**UMAD1 UBAP1-MVB12-associated (UMA)-domain containing protein 1, Homo sapiens [C9J7I0]**

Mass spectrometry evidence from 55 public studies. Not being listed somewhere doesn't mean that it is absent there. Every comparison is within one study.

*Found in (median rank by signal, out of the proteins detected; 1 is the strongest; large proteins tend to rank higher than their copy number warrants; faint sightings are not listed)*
  mammary xenograft tumor (Homo sapiens with Mus musculus); no. 1200 of 8100 (1 study)
  neutrophils; no. 1500 of 5000 (1 study)
  RERF-LC-KJ cells; no. 1800 of 3300 (1 study)
  skin-derived mast cells; no. 2000 of 4100 (1 study)
  bone marrow plasma cells; no. 2800 of 5900 (1 study)
  blood platelets; no. 2500 of 4100 (1 study)
  colon organoids; no. 3300 of 6800 (1 study)
  peripheral blood mononuclear cells; no. 3300 of 6500 (2 studies, 2500 to 4100)
  PANC-1 cells; no. 4400 of 8200 (2 studies, 3800 to 5000)
  K562 cells; no. 4100 of 6700 (2 studies, 2500 to 5700)
  cultured breast cell line; no. 4300 of 6900 (1 study)
  Huh7 cells; no. 5500 of 11000 (1 study)
  colorectal tumor; no. 5400 of 10000 (1 study)
  U2OS cells; no. 4700 of 7400 (1 study)
  HCT116 cells; no. 4900 of 7900 (2 studies, 4600 to 5200)
  SH-SY5Y cells; no. 5300 of 8100 (2 studies, 4500 to 6100)
  mobilized peripheral blood CD34+ cells; no. 5400 of 8300 (1 study)
  GAMG cells; no. 5100 of 7400 (1 study)
  leukemic stem/progenitor cells; no. 5400 of 7800 (1 study)
  LP-1 cells; no. 5500 of 8100 (1 study)
  prostate cancer cells; no. 6000 of 9600 (1 study)
  OPM-2 cells; no. 5600 of 8100 (1 study)
  iPSC-derived macrophages; no. 6200 of 9100 (1 study)

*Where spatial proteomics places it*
  cytosol; HEK293 cells, A549 cells

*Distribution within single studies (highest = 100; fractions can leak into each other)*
  MCF7 cells 100, SK-BR-3 cells 77, LCC2 cells 72, BT-549 cells 57, down to HCC1569 cells 37
  T47D cells 100, MCF7 cells 91, CAL-51 cells 45, BT-20 cells 43, down to SUM149PT cells 19
  SUM185PE cells 100, MDA-MB-453 cells 68, HCC1937 cells 66, BT-549 cells 56, down to HCC2157 cells 23
  TANOUE cells 100, KARPAS-45 cells 96, TMD5 cells 92, PEER cells 88, down to MOLT-17 cells 27
  fractions of MDA-MB-231 cells: small extracellular vesicles 100, blebbisomes 7, large extracellular vesicles 7

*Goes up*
  dBET6-resistant vs parental — human A1847 ovarian cancer cells — 1.8x (n=4)
  gemcitabine plus JNK-IN-8 vs gemcitabine alone — human A375 melanoma cells — 1.7x (n=3)
  vemurafenib (24 h) vs untreated — human A375 melanoma cells — 1.8x (n=3)
  AOX expression in COX6B1 knockout vs COX6B1 knockout — human HEK293 cells — 1.8x (n=3)
  14 days on 3D PDMS scaffolds vs day 0 — CD34-positive hematopoietic stem cells from mobilized peripheral blood of healthy donors, expanded in vitro — 1.7x (n=4)
  DMAG-17 (3 days) vs untreated — proliferative early-passage human IMR90 lung fibroblasts — 1.8x (n=3)
  ATG12 knockout vs wild type — day-12 induced neurons derived from human H9 embryonic stem cells — 1.4x (n=4)
  long-term estrogen-deprived (LTED) vs parental, both serum-starved and unstimulated — human MCF7 breast cancer cells — 2.9x (n=3)
  long-term estrogen-deprived (LTED) cells in their own estrogen-free medium vs parental cells in normal medium — human MCF7 breast cancer cells — 2.2x (n=3)
  EZH2 inhibitor vs DMSO — human OCI-Ly7 diffuse large B cell lymphoma cells — 1.6x (n=4)
  ATG9A knockout vs sgGAL4 control — human OVCAR-8 ovarian cancer cells — 1.5x (n=3)
  differentiated vs undifferentiated, wild type — human SH-SY5Y neuroblastoma cells — 1.8x (n=3)
  MZ1-resistant vs parental — human SUM159 breast cancer cells — 1.6x (n=4)

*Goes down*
  DZNep vs vehicle, SARS-CoV infected — human A549-ACE2 cells — quantified only in SARS-CoV vehicle (n=4)
  EBV infection (2 days) vs uninfected — primary B cells isolated from human peripheral blood and cultured — 1.3x (n=3)
  EBV infection (4 days) vs uninfected — primary B cells isolated from human peripheral blood and cultured — 1.6x (n=3)
  EBV infection (7 days) vs uninfected — primary B cells isolated from human peripheral blood and cultured — 1.6x (n=3)
  EBV infection (14 days) vs uninfected — primary B cells isolated from human peripheral blood and cultured — 1.7x (n=3)
  EBV infection (28 days) vs uninfected — primary B cells isolated from human peripheral blood and cultured — 2.2x (n=3)
  TL12-186 (3 µM, 20 h) vs DMSO — washed human blood platelets incubated in platelet-rich plasma — 1.5x (n=3)
  ancestral SARS-CoV-2 (7 days) vs UV-inactivated ancestral virus — human Calu-3 lung adenocarcinoma cells — 1.4x (n=3)
  ancestral SARS-CoV-2 (7 days) vs not infected — human Calu-3 lung adenocarcinoma cells — 1.5x (n=3)
  alpha variant SARS-CoV-2 (7 days) vs not infected — human Calu-3 lung adenocarcinoma cells — 1.7x (n=3)
  cortical organoids (IDMA medium) vs undifferentiated iPSCs — 10-week cortical organoids differentiated from human induced pluripotent stem cells vs human induced pluripotent stem cells (UCLiOO017-A-1 line) — quantified only in iPSC (n=3)
  COX6B1 knockout vs wild type — human HEK293 cells — 1.5x (n=3)
  MG132 vs DMSO in complete medium — human HEK293T cells — 1.5x (n=4)
  MG132 vs DMSO in cysteine-free medium — human HEK293T cells — 1.6x (n=4)
  Ngn2-induced neurons (18 days) vs hiPSCs — human hiPSC-derived Ngn2-induced neurons vs human hiPSCs — 38x (n=2)
  iPSC 201B7 vs parental dermal fibroblasts — human induced pluripotent stem cells 201B7 vs human dermal fibroblasts HDF1388 in culture — 1.6x (n=3)
  compound T (48 h) vs DMSO — human NCI-H660 cells — quantified only in H660 DMSO (n=3)
  PRLX-93936 (500 nM, 10 h) vs DMSO — human PANC-1 pancreatic cancer cells — 1.6x (n=3)
  temozolomide for 3 days vs untreated — human U251 glioblastoma cells under continuous temozolomide treatment — 2.6x (n=5)
  temozolomide for 10 days vs untreated — human U251 glioblastoma cells under continuous temozolomide treatment — 2.5x (n=5)
  etoposide-resistant WERI-ETOR vs parental WERI-RB1 — human WERI-RB1 retinoblastoma cells — 2.4x (n=5)

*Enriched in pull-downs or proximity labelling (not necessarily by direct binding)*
  GRA35-HA pull-down vs untagged control pull-down — anti-HA pull-downs from human foreskin fibroblasts infected with Toxoplasma gondii — quantified only in GRA35-HA (n=4)
  FLAG-GABARAPL1 pull-down vs control — anti-FLAG pull-downs from human HEK293T cells — quantified only in GABARAPL1 WT (n=2)
  late endosome/lysosome APEX2 (LAMTOR1) vs cytosolic APEX2 (NES) — streptavidin pull-downs of APEX2-biotinylated proteins from human HEK293T cells — 2.3x (n=3)

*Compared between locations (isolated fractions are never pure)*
  late vs early endosomes, infected without amphotericin B — Homo sapiens A549 cells — 3.7x higher (n=3)

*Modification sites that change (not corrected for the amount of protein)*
  S43 phosphorylation (C9J7I0): vvDD-IL2 vaccinia virus infection vs mock — human PANC-1 pancreatic carcinoma cells — 1.4x higher (n=4)